**Pediatric adrenocortical tumours compared with normal adrenal tissue in humans [1-329 of 1645]**

Adrenocortical tumours of children, spanning benign adenomas and carcinomas, were compared with normal adrenal tissue by label-free mass spectrometry of macrodissected samples. These tumours arise from the steroid-producing cortex; normal adrenal tissue also contains medulla, capsule and vessels.

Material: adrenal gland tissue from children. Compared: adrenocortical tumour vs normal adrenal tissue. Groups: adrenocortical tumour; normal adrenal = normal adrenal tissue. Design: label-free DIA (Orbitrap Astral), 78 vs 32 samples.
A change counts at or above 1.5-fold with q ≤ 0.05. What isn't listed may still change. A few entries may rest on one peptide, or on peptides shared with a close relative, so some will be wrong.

Of 8369 proteins tested, 484 were higher and 1161 lower in “adrenocortical tumour” than in “normal adrenal”.

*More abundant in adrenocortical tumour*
gene	protein name	fold	replicates agreeing	q
LDLR	Low-density lipoprotein receptor	8.1-fold	72/78	5e-11
HMGCS1	Hydroxymethylglutaryl-CoA synthase, cytoplasmic	7.1-fold	73/78	1e-10
DLK1	Protein delta homolog 1	6.1-fold	70/76	1e-11
FDFT1	Squalene synthase	6.1-fold	73/78	8e-10
IDI1	Isopentenyl-diphosphate Delta-isomerase 1	5.2-fold	77/78	1e-14
MVK	Mevalonate kinase	5.2-fold	73/78	8e-11
SQLE	Squalene monooxygenase	5-fold	70/78	1e-07
INHA	Inhibin alpha chain	4.5-fold	63/74	2e-06
DHCR7	7-dehydrocholesterol reductase	4.1-fold	69/78	3e-08
CDK1	Cyclin-dependent kinase 1	4-fold	58/67	4e-05
GINS3	DNA replication complex GINS protein PSF3	4-fold	66/67	7e-05
ACSS1	Acetyl-coenzyme A synthetase 2-like, mitochondrial	3.8-fold	73/78	8e-11
CYP51A1	Lanosterol 14-alpha demethylase	3.8-fold	71/78	2e-08
PSPH	Phosphoserine phosphatase	3.8-fold	76/78	4e-14
FDPS	Farnesyl pyrophosphate synthase	3.7-fold	66/78	8e-08
PAPSS2	Bifunctional 3'-phosphoadenosine 5'-phosphosulfate synthase 2	3.5-fold	69/78	1e-07
MCM7	DNA replication licensing factor MCM7	3.5-fold	69/78	1e-08
TOP2A	DNA topoisomerase 2-alpha	3.4-fold	57/65	0.003
MVD	Diphosphomevalonate decarboxylase	3.3-fold	66/78	2e-07
ULBP2	UL16-binding protein 2	3.3-fold	59/59	0.0001
AACS	Acetoacetyl-CoA synthetase	3.3-fold	72/78	2e-10
QPRT	Nicotinate-nucleotide pyrophosphorylase [carboxylating]	3.3-fold	71/78	4e-08
MT3	Metallothionein-3	3.3-fold	63/73	0.001
SCARB1	Scavenger receptor class B member 1	3.3-fold	69/78	6e-07
TOR2A	Torsin-2A	3.2-fold	77/78	2e-14
MSMO1	Methylsterol monooxygenase 1	3.2-fold	63/78	5e-05
IGF2BP3	Insulin-like growth factor 2 mRNA-binding protein 3	3.1-fold	53/67	0.0001
CYP17A1	Steroid 17-alpha-hydroxylase/17,20 lyase	3.1-fold	63/78	0.002
NDN	Necdin	3-fold	63/70	3e-08
MMAB	Corrinoid adenosyltransferase MMAB	3-fold	74/78	2e-08
SLC26A2	Sulfate transporter	3-fold	68/78	8e-06
ACAT2	Acetyl-CoA acetyltransferase, cytosolic	3-fold	64/78	3e-06
LSS	Lanosterol synthase	2.9-fold	66/78	4e-07
MCM5	DNA replication licensing factor MCM5	2.8-fold	64/76	4e-07
CALB1	Calbindin	2.8-fold	35/50	0.05
MCM3	DNA replication licensing factor MCM3	2.7-fold	66/78	2e-07
SPARC	SPARC	2.7-fold	70/78	1e-07
CDKN2A	Cyclin-dependent kinase inhibitor 2A	2.7-fold	65/73	1e-05
MCM4	DNA replication licensing factor MCM4	2.7-fold	64/78	3e-06
CHAF1B	Chromatin assembly factor 1 subunit B	2.7-fold	54/59	0.01
ANKRD52	Serine/threonine-protein phosphatase 6 regulatory ankyrin repeat subunit C	2.7-fold	76/77	4e-12
MCM2	DNA replication licensing factor MCM2	2.6-fold	67/78	1e-07
ACSS2	Acetyl-coenzyme A synthetase, cytoplasmic	2.6-fold	62/78	2e-05
NSDHL	Sterol-4-alpha-carboxylate 3-dehydrogenase, decarboxylating	2.6-fold	73/78	2e-09
MARS2	Methionine--tRNA ligase, mitochondrial	2.6-fold	74/78	1e-09
DICER1	Endoribonuclease Dicer	2.6-fold	76/78	1e-13
HSDL1	Inactive hydroxysteroid dehydrogenase-like protein 1	2.6-fold	73/78	4e-11
ERG28	Ergosterol biosynthetic protein 28 homolog	2.6-fold	68/78	2e-07
MCM6	DNA replication licensing factor MCM6	2.6-fold	63/78	7e-06
SULT2A1	Sulfotransferase 2A1	2.5-fold	63/78	0.005
ACOT8	Acyl-coenzyme A thioesterase 8	2.5-fold	73/78	8e-10
CCNE1	G1/S-specific cyclin-E1	2.5-fold	70/74	0.001
PABIR1	PPP2R1A-PPP2R2A-interacting phosphatase regulator 1	2.4-fold	75/78	2e-11
TOMM5	Mitochondrial import receptor subunit TOM5 homolog	2.4-fold	75/78	1e-11
TMEM41A	Transmembrane protein 41A	2.4-fold	73/77	1e-10
TAX1BP1	Tax1-binding protein 1	2.4-fold	75/78	3e-10
EBP	3-beta-hydroxysteroid-Delta(8),Delta(7)-isomerase	2.3-fold	65/78	3e-06
HMGCR	3-hydroxy-3-methylglutaryl-coenzyme A reductase	2.3-fold	59/74	0.02
MOV10	Helicase MOV-10	2.3-fold	74/78	8e-11
SCD	Stearoyl-CoA desaturase	2.3-fold	64/78	0.0002
NLRP2	NACHT, LRR and PYD domains-containing protein 2	2.3-fold	34/42	0.005
CHPT1	Cholinephosphotransferase 1	2.3-fold	62/78	1e-05
GGH	Gamma-glutamyl hydrolase	2.3-fold	70/78	2e-07
POR	NADPH--cytochrome P450 reductase	2.3-fold	68/78	3e-06
FADS2	Acyl-CoA 6-desaturase	2.3-fold	71/78	9e-06
FASN	Fatty acid synthase	2.2-fold	68/78	9e-07
NEU1	Sialidase-1	2.2-fold	71/78	4e-08
TOPBP1	DNA topoisomerase 2-binding protein 1	2.2-fold	45/49	0.03
HSPE1	10 kDa heat shock protein, mitochondrial	2.2-fold	70/78	3e-08
TMEM97	Sigma intracellular receptor 2	2.2-fold	66/78	8e-05
PLBD2	Putative phospholipase B-like 2	2.2-fold	71/78	9e-07
OSBPL2	Oxysterol-binding protein-related protein 2	2.2-fold	76/78	5e-13
TRIM23	E3 ubiquitin-protein ligase TRIM23	2.2-fold	46/54	0.0006
PBXIP1	Pre-B-cell leukemia transcription factor-interacting protein 1	2.1-fold	65/78	9e-06
ACOT7	Cytosolic acyl coenzyme A thioester hydrolase	2.1-fold	67/78	2e-06
RDH11	Retinol dehydrogenase 11	2.1-fold	68/78	1e-06
PRXL2A	Peroxiredoxin-like 2A	2.1-fold	64/78	0.0003
ULK3	Serine/threonine-protein kinase ULK3	2.1-fold	73/77	4e-09
ERO1A	ERO1-like protein alpha	2.1-fold	72/78	4e-08
HSD17B7	3-keto-steroid reductase/17-beta-hydroxysteroid dehydrogenase 7	2.1-fold	71/78	3e-08
NTMT1	N-terminal Xaa-Pro-Lys N-methyltransferase 1	2.1-fold	71/78	4e-07
SFXN1	Sideroflexin-1	2.1-fold	69/78	5e-08
TBC1D13	TBC1 domain family member 13	2.1-fold	77/78	3e-14
ARL10	ADP-ribosylation factor-like protein 10	2.1-fold	63/69	4e-05
PLD6	Mitochondrial cardiolipin hydrolase	2.1-fold	50/60	0.02
ABCD1	ATP-binding cassette sub-family D member 1	2.1-fold	66/78	4e-06
ACLY	ATP-citrate synthase	2.1-fold	63/78	2e-05
SCAP	Sterol regulatory element-binding protein cleavage-activating protein	2.1-fold	73/78	5e-09
STAR	Steroidogenic acute regulatory protein, mitochondrial	2.1-fold	61/78	0.001
MPV17L2	Mpv17-like protein 2	2.1-fold	64/78	0.0001
CLPTM1	Putative lipid scramblase CLPTM1	2-fold	73/78	7e-10
HSPA4L	Heat shock 70 kDa protein 4L	2-fold	68/78	9e-07
PLOD3	Multifunctional procollagen lysine hydroxylase and glycosyltransferase LH3	2-fold	69/78	2e-07
PTOV1	Prostate tumor-overexpressed gene 1 protein	2-fold	63/78	0.0002
SQSTM1	Sequestosome-1	2-fold	68/78	3e-07
DHCR24	Delta(24)-sterol reductase	2-fold	65/78	2e-05
TMCO1	Calcium load-activated calcium channel	2-fold	64/78	2e-05
STMN1	Stathmin	2-fold	61/78	0.0003
IGF2R	Cation-independent mannose-6-phosphate receptor	2-fold	78/78	3e-13
MTHFD1L	Monofunctional C1-tetrahydrofolate synthase, mitochondrial	2-fold	72/78	4e-07
CIP2A	Protein CIP2A	2-fold	66/75	1e-05
IGF2BP2	Insulin-like growth factor 2 mRNA-binding protein 2	2-fold	55/76	0.01
GGA2	ADP-ribosylation factor-binding protein GGA2	2-fold	76/78	2e-12
RTN4IP1	NAD(P)H oxidoreductase RTN4IP1, mitochondrial	2-fold	73/78	4e-08
KDELR1	ER lumen protein-retaining receptor 1	2-fold	70/78	9e-08
TOMM34	Mitochondrial import receptor subunit TOM34	2-fold	71/78	3e-07
CCDC134	Coiled-coil domain-containing protein 134	2-fold	70/78	2e-07
CDC34	Ubiquitin-conjugating enzyme E2 R1	2-fold	75/78	8e-12
OSBPL6	Oxysterol-binding protein-related protein 6	2-fold	54/76	0.01
SNCG	Gamma-synuclein	2-fold	59/78	0.03
HTATIP2	Protein HTATIP2	2-fold	66/78	3e-05
P3H2	Prolyl 3-hydroxylase 2	2-fold	58/71	0.0005
HSPD1	60 kDa heat shock protein, mitochondrial	2-fold	68/78	9e-07
TANGO2	Transport and Golgi organization protein 2 homolog	2-fold	72/78	3e-08
FADS6	Fatty acid desaturase 6	2-fold	39/46	0.008
SREBF2	Sterol regulatory element-binding protein 2	2-fold	69/77	6e-06
APOBEC3B	DNA dC->dU-editing enzyme APOBEC-3B	2-fold	60/71	0.007
GSTA4	Glutathione S-transferase A4	2-fold	68/78	0.0002
ARMCX3	Armadillo repeat-containing X-linked protein 3	2-fold	56/78	0.0003
MINPP1	Multiple inositol polyphosphate phosphatase 1	2-fold	68/78	6e-07
CBX8	Chromobox protein homolog 8	1.9-fold	70/77	2e-07
SRXN1	Sulfiredoxin-1	1.9-fold	65/78	6e-05
XYLT1	Xylosyltransferase 1	1.9-fold	60/71	0.0006
DHDDS	Dehydrodolichyl diphosphate synthase complex subunit DHDDS	1.9-fold	61/64	5e-05
STOML1	Stomatin-like protein 1	1.9-fold	63/71	0.0003
NAT14	Probable N-acetyltransferase 14	1.9-fold	67/75	0.002
SIK1	Serine/threonine-protein kinase SIK1	1.9-fold	46/51	0.003
CCBE1	Collagen and calcium-binding EGF domain-containing protein 1	1.9-fold	41/43	0.003
B4GALT5	Beta-1,4-galactosyltransferase 5	1.9-fold	64/73	3e-05
EFHD2	EF-hand domain-containing protein D2	1.9-fold	76/78	6e-15
PLPP6	Polyisoprenoid diphosphate/phosphate phosphohydrolase PLPP6	1.9-fold	69/78	2e-06
DNAJB1	DnaJ homolog subfamily B member 1	1.9-fold	76/78	6e-15
FKBP14	Peptidyl-prolyl cis-trans isomerase FKBP14	1.9-fold	49/54	0.02
ERGIC3	Endoplasmic reticulum-Golgi intermediate compartment protein 3	1.9-fold	74/78	4e-09
MAD2L1	Mitotic spindle assembly checkpoint protein MAD2A	1.9-fold	74/78	1e-08
CTSC	Dipeptidyl peptidase 1	1.9-fold	66/78	1e-05
PUDP	Pseudouridine-5'-phosphatase	1.9-fold	64/78	9e-06
MTCP1	Protein p13 MTCP-1	1.9-fold	55/69	0.005
SNX24	Sorting nexin-24	1.9-fold	70/77	8e-07
GNE	Bifunctional UDP-N-acetylglucosamine 2-epimerase/N-acetylmannosamine kinase	1.9-fold	72/78	1e-07
RAD9A	Cell cycle checkpoint control protein RAD9A	1.9-fold	71/77	2e-08
CDK8	Cyclin-dependent kinase 8	1.9-fold	75/78	9e-10
DERL1	Derlin-1	1.9-fold	71/78	2e-07
STXBP5	Syntaxin-binding protein 5	1.9-fold	66/78	2e-05
PGP	Glycerol-3-phosphate phosphatase	1.9-fold	66/78	6e-06
FDX1	Adrenodoxin, mitochondrial	1.9-fold	61/78	0.0004
IRS2	Insulin receptor substrate 2	1.9-fold	62/77	0.0002
FASTK	Fas-activated serine/threonine kinase	1.8-fold	66/68	3e-06
KPNA5	Importin subunit alpha-6	1.8-fold	45/47	0.004
ENPP3	Ectonucleotide pyrophosphatase/phosphodiesterase family member 3	1.8-fold	48/56	0.01
TNFAIP3	Tumor necrosis factor alpha-induced protein 3	1.8-fold	51/66	0.04
LCMT1	Leucine carboxyl methyltransferase 1	1.8-fold	77/78	5e-14
DGUOK	Deoxyguanosine kinase, mitochondrial	1.8-fold	45/47	0.02
TMEM38B	Trimeric intracellular cation channel type B	1.8-fold	67/77	6e-06
BAX	Apoptosis regulator BAX	1.8-fold	74/78	2e-10
NME6	Nucleoside diphosphate kinase 6	1.8-fold	72/78	2e-08
PRDX5	Peroxiredoxin-5, mitochondrial	1.8-fold	73/78	9e-09
CERT1	Ceramide transfer protein	1.8-fold	76/78	1e-13
SLC3A2	Amino acid transporter heavy chain SLC3A2	1.8-fold	68/78	4e-06
DPP3	Dipeptidyl peptidase 3	1.8-fold	75/78	2e-10
PDE8B	High affinity cAMP-specific and IBMX-insensitive 3',5'-cyclic phosphodiesterase 8B	1.8-fold	46/60	0.05
PTRH1	Peptidyl-tRNA hydrolase	1.8-fold	72/78	6e-08
WDR54	WD repeat-containing protein 54	1.8-fold	61/76	6e-05
HARS2	Histidine--tRNA ligase, mitochondrial	1.8-fold	72/78	2e-07

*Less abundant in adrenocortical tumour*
gene name	protein	fold	replicates agreeing	q
OLFML1	Olfactomedin-like protein 1	13-fold	60/61	4e-18
ADH1B	All-trans-retinol dehydrogenase [NAD(+)] ADH1B	12-fold	74/74	6e-19
OGN	Mimecan	12-fold	75/76	1e-17
TNXB	Tenascin-X	11-fold	78/78	6e-19
MYH11	Myosin-11	11-fold	78/78	2e-15
CNN1	Calponin-1	9.9-fold	74/77	4e-13
DCN	Decorin	9.4-fold	73/75	6e-15
OLFML3	Olfactomedin-like protein 3	9.4-fold	67/68	2e-17
EMILIN1	EMILIN-1	8.6-fold	78/78	1e-18
PRELP	Prolargin	8.4-fold	73/75	1e-14
HSD3B2	3 beta-hydroxysteroid dehydrogenase/Delta 5-->4-isomerase type 2	8.3-fold	68/68	1e-13
MFAP4	Microfibril-associated glycoprotein 4	7.7-fold	46/49	1e-10
CSRP1	Cysteine and glycine-rich protein 1	7.3-fold	78/78	3e-21
COL1A1	Collagen alpha-1(I) chain	7-fold	76/78	8e-14
PPBP	Platelet basic protein	7-fold	71/74	4e-17
COL1A2	Collagen alpha-2(I) chain	6.6-fold	76/78	2e-16
PTGIS	Prostacyclin synthase	6.6-fold	63/65	1e-13
CHGA	Chromogranin-A	6.5-fold	24/27	0.0008
LTBP4	Latent-transforming growth factor beta-binding protein 4	6.5-fold	76/78	9e-15
FBLN5	Fibulin-5	6.4-fold	74/78	5e-12
SHROOM4	Protein Shroom4	6.3-fold	73/74	4e-18
KCNJ5	G protein-activated inward rectifier potassium channel 4	6.2-fold	43/45	6e-10
ELN	Elastin	6.1-fold	53/56	1e-09
CHGB	Secretogranin-1	6-fold	53/54	4e-09
COL12A1	Collagen alpha-1(XII) chain	6-fold	76/78	5e-13
COL14A1	Collagen alpha-1(XIV) chain	5.9-fold	74/78	2e-11
DROSHA	Ribonuclease 3	5.8-fold	66/67	2e-16
SPON1	Spondin-1	5.7-fold	62/63	1e-16
MYLK	Myosin light chain kinase, smooth muscle	5.6-fold	78/78	1e-20
ADIRF	Adipogenesis regulatory factor	5.6-fold	66/69	8e-15
SORBS1	Sorbin and SH3 domain-containing protein 1	5.4-fold	77/77	2e-19
FHL1	Four and a half LIM domains protein 1	5.4-fold	77/78	2e-16
COL6A2	Collagen alpha-2(VI) chain	5.4-fold	77/78	2e-18
RILPL2	RILP-like protein 2	5.4-fold	55/55	2e-08
DPT	Dermatopontin	5.3-fold	73/75	7e-15
SHROOM3	Protein Shroom3	5.3-fold	68/70	6e-13
CD81	CD81 antigen	5.2-fold	78/78	7e-19
ALDH1L1	Cytosolic 10-formyltetrahydrofolate dehydrogenase	5.1-fold	62/69	6e-09
VAMP4	Vesicle-associated membrane protein 4	5.1-fold	75/77	8e-13
LIX1L	LIX1-like protein	5.1-fold	43/44	6e-09
COL6A1	Collagen alpha-1(VI) chain	5-fold	77/78	2e-17
CD46	Membrane cofactor protein	5-fold	75/76	2e-16
TAGLN	Transgelin	5-fold	76/78	4e-13
GGT5	Glutathione hydrolase 5 proenzyme	5-fold	77/78	3e-13
FMOD	Fibromodulin	4.9-fold	50/53	1e-08
COL6A3	Collagen alpha-3(VI) chain	4.9-fold	75/78	7e-17
EHD3	EH domain-containing protein 3	4.9-fold	77/78	4e-17
KIAA1210	Acrosomal protein KIAA1210	4.8-fold	22/23	2e-07
SOD3	Extracellular superoxide dismutase [Cu-Zn]	4.8-fold	72/75	7e-11
SGCG	Gamma-sarcoglycan	4.7-fold	10/10	1e-08
ENTR1	Endosome-associated-trafficking regulator 1	4.7-fold	67/69	1e-11
CALD1	Caldesmon	4.7-fold	78/78	6e-19
SYNPO2	Synaptopodin-2	4.7-fold	74/76	2e-16
C4BPA	C4b-binding protein alpha chain	4.7-fold	77/78	2e-15
LMOD1	Leiomodin-1	4.6-fold	67/77	2e-08
CD34	Hematopoietic progenitor cell antigen CD34	4.6-fold	69/70	2e-19
SLC4A1	Band 3 anion transport protein	4.6-fold	74/78	6e-13
LUM	Lumican	4.5-fold	75/78	4e-14
SPTB	Spectrin beta chain, erythrocytic	4.5-fold	75/78	2e-13
HAAO	3-hydroxyanthranilate 3,4-dioxygenase	4.5-fold	73/74	2e-14
GPX3	Glutathione peroxidase 3	4.5-fold	74/78	2e-12
ASPN	Asporin	4.5-fold	67/69	1e-13
MOXD1	DBH-like monooxygenase protein 1	4.5-fold	57/60	4e-10
ABI3BP	Target of Nesh-SH3	4.5-fold	38/40	4e-09
THBS1	Thrombospondin-1	4.4-fold	75/78	8e-14
ITGA8	Integrin alpha-8	4.4-fold	63/65	3e-14
ADAM15	Disintegrin and metalloproteinase domain-containing protein 15	4.4-fold	76/77	8e-17
MATN2	Matrilin-2	4.4-fold	76/78	5e-14
ABTB3	Ankyrin repeat- and BTB/POZ domain-containing protein 3	4.4-fold	49/52	1e-09
COL8A1	Collagen alpha-1(VIII) chain	4.3-fold	50/58	7e-06
COL21A1	Collagen alpha-1(XXI) chain	4.3-fold	72/77	8e-09
SUSD2	Sushi domain-containing protein 2	4.3-fold	58/61	4e-12
TNRC18	Trinucleotide repeat-containing gene 18 protein	4.3-fold	74/76	9e-14
COL5A2	Collagen alpha-2(V) chain	4.2-fold	63/67	4e-13
MEGF6	Multiple epidermal growth factor-like domains protein 6	4.2-fold	42/46	2e-07
SELENBP1	Methanethiol oxidase	4.2-fold	73/78	2e-12
COL28A1	Collagen alpha-1(XXVIII) chain	4.2-fold	8/9	0.0005
CA3	Carbonic anhydrase 3	4.1-fold	71/76	2e-13
HBG1	Hemoglobin subunit gamma-1	4.1-fold	70/78	4e-07
ADAMTSL3	ADAMTS-like protein 3	4.1-fold	24/26	2e-08
LRP1	Prolow-density lipoprotein receptor-related protein 1	4.1-fold	75/78	5e-17
FBN1	Fibrillin-1	4.1-fold	69/78	8e-08
TGFBI	Transforming growth factor-beta-induced protein ig-h3	4.1-fold	76/78	5e-15
PODN	Podocan	4.1-fold	48/51	1e-10
TUBB1	Tubulin beta-1 chain	4.1-fold	63/68	5e-10
HBA1	Hemoglobin subunit alpha	4-fold	74/78	5e-12
PHYHD1	Phytanoyl-CoA dioxygenase domain-containing protein 1	4-fold	74/77	6e-12
CAVIN3	Caveolae-associated protein 3	4-fold	74/76	4e-14
ITGA2B	Integrin alpha-IIb	4-fold	70/75	8e-11
TGFB1I1	Transforming growth factor beta-1-induced transcript 1 protein	4-fold	77/78	2e-15
CAB39L	Calcium-binding protein 39-like	4-fold	71/77	5e-11
LTC4S	Leukotriene C4 synthase	3.9-fold	72/75	5e-11
CNN2	Calponin-2	3.9-fold	73/76	1e-12
AKAP12	A-kinase anchor protein 12	3.9-fold	75/78	1e-11
SGCD	Delta-sarcoglycan	3.9-fold	64/71	3e-08
C1S	Complement C1s subcomponent	3.8-fold	77/78	6e-18
SPTA1	Spectrin alpha chain, erythrocytic 1	3.8-fold	74/78	2e-13
VANGL2	Vang-like protein 2	3.8-fold	24/27	4e-05
APOB	Apolipoprotein B-100	3.8-fold	74/78	5e-13
TMEM119	Transmembrane protein 119	3.8-fold	39/41	2e-09
MEP1A	Meprin A subunit alpha	3.8-fold	68/70	4e-11
HBB	Hemoglobin subunit beta	3.8-fold	74/78	4e-12
CRYAB	Alpha-crystallin B chain	3.7-fold	71/76	7e-10
PAWR	PRKC apoptosis WT1 regulator protein	3.7-fold	78/78	3e-15
GP1BB	Platelet glycoprotein Ib beta chain	3.7-fold	64/71	3e-08
GSTM5	Glutathione S-transferase Mu 5	3.7-fold	20/21	3e-07
CASKIN1	Caskin-1	3.7-fold	51/55	5e-10
EPB42	Protein 4.2	3.7-fold	72/76	6e-13
NEXN	Nexilin	3.7-fold	76/76	2e-13
LTBP2	Latent-transforming growth factor beta-binding protein 2	3.7-fold	59/69	7e-06
CAV1	Caveolin-1	3.7-fold	72/78	3e-13
PDLIM3	PDZ and LIM domain protein 3	3.7-fold	69/75	2e-08
ITGB3	Integrin beta-3	3.7-fold	72/77	9e-12
ANXA3	Annexin A3	3.7-fold	67/78	3e-08
LPA	Apolipoprotein(a)	3.7-fold	42/45	2e-05
CD248	Endosialin	3.6-fold	76/76	1e-14
PDGFRB	Platelet-derived growth factor receptor beta	3.6-fold	74/77	6e-15
MRC2	C-type mannose receptor 2	3.6-fold	69/76	5e-08
ADH1A	Alcohol dehydrogenase 1A	3.6-fold	53/55	2e-13
CA1	Carbonic anhydrase 1	3.6-fold	72/78	3e-08
HBZ	Hemoglobin subunit zeta	3.6-fold	43/48	2e-06
APCS	Serum amyloid P-component	3.6-fold	73/78	5e-10
SPEG	Striated muscle preferentially expressed protein kinase	3.6-fold	58/62	1e-09
NEGR1	Neuronal growth regulator 1	3.6-fold	10/10	8e-05
RRAS	Ras-related protein R-Ras	3.6-fold	78/78	7e-19
HBG2	Hemoglobin subunit gamma-2	3.6-fold	62/72	8e-05
PLEKHA6	Pleckstrin homology domain-containing family A member 6	3.5-fold	23/24	3e-08
VCAN	Versican core protein	3.5-fold	59/73	3e-05
C4BPB	C4b-binding protein beta chain	3.5-fold	65/68	3e-13
FBLN1	Fibulin-1	3.5-fold	75/78	1e-12
SLCO2A1	Solute carrier organic anion transporter family member 2A1	3.5-fold	62/65	2e-11
PAPLN	Papilin	3.5-fold	63/65	1e-14
AHNAK	Neuroblast differentiation-associated protein AHNAK	3.5-fold	75/78	3e-13
GGACT	Gamma-glutamylaminecyclotransferase	3.5-fold	73/73	2e-10
ALCAM	CD166 antigen	3.5-fold	62/69	4e-10
CAVIN1	Caveolae-associated protein 1	3.5-fold	76/78	3e-14
RHCE/RHD	Blood group Rh(CE) polypeptide	3.4-fold	58/63	1e-09
COL2A1	Collagen alpha-1(II) chain	3.4-fold	73/76	2e-10
HBD	Hemoglobin subunit delta	3.4-fold	74/78	2e-11
NAIP	Baculoviral IAP repeat-containing protein 1	3.4-fold	77/78	4e-14
CHDH	Choline dehydrogenase, mitochondrial	3.4-fold	33/35	4e-06
CD109	CD109 antigen	3.4-fold	71/73	3e-14
PDLIM7	PDZ and LIM domain protein 7	3.4-fold	76/78	8e-14
CYP11B2	Cytochrome P450 11B2, mitochondrial	3.4-fold	29/33	2e-05
FBLIM1	Filamin-binding LIM protein 1	3.4-fold	69/70	3e-14
GNAO1	Guanine nucleotide-binding protein G(o) subunit alpha	3.4-fold	56/62	2e-07
KIAA1217	Sickle tail protein homolog	3.4-fold	76/77	4e-16
F13A1	Coagulation factor XIII A chain	3.4-fold	69/78	5e-07
GGT1	Glutathione hydrolase 1 proenzyme	3.4-fold	17/18	5e-06
ISLR	Immunoglobulin superfamily containing leucine-rich repeat protein	3.4-fold	45/48	7e-10
APOC3	Apolipoprotein C-III	3.3-fold	76/78	1e-12
ANPEP	Aminopeptidase N	3.3-fold	76/78	6e-13
FBLN2	Fibulin-2	3.3-fold	70/75	8e-07
ANK1	Ankyrin-1	3.3-fold	74/78	2e-13
HELB	DNA helicase B	3.3-fold	46/49	4e-11
C1QB	Complement C1q subcomponent subunit B	3.3-fold	72/78	9e-11
F11	Coagulation factor XI	3.3-fold	56/59	1e-13
VAT1L	Synaptic vesicle membrane protein VAT-1 homolog-like	3.3-fold	49/61	1e-05
MRC1	Macrophage mannose receptor 1	3.3-fold	70/78	6e-10
H1-0	Histone H1.0	3.3-fold	76/78	2e-11
CYBRD1	Plasma membrane ascorbate-dependent reductase CYBRD1	3.3-fold	72/75	6e-12
CFH	Complement factor H	3.3-fold	76/78	4e-14
CD44	CD44 antigen	3.2-fold	71/78	3e-11
KIRREL1	Kin of IRRE-like protein 1	3.2-fold	52/53	2e-13
LAMB2	Laminin subunit beta-2	3.2-fold	72/78	2e-09

Tumours show higher levels of cholesterol uptake and synthesis proteins (LDLR, SCARB1, HMGCS1, SQLE, FDFT1, CYP51A1), the imprinted growth-related DLK1, the IGF2 mRNA-binding protein IGF2BP3, and proliferation markers such as CDK1, TOP2A and MCM7. Many lower proteins come from stroma, vessels and smooth muscle (collagens, decorin, MYH11, CNN1) or from the medulla (chromogranins A and B), so part of the difference reflects tissue composition rather than changes within cortical cells. HSD3B2 and the zona glomerulosa channel KCNJ5 are also lower in the tumours.